**LOC100782686 (Protein HEAT INTOLERANT 4-like) in Glycine max [I1KT90]**

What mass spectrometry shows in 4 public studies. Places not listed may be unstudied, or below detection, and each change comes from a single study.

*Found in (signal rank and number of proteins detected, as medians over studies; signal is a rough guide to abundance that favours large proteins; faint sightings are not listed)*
• leaf	rank 2500 of 7200 (1 study)
• radicle	rank 2000 of 3100 (1 study)
• alternative protein food	rank 2500 of 4300 (1 study)
• root	rank 3600 of 5500 (1 study)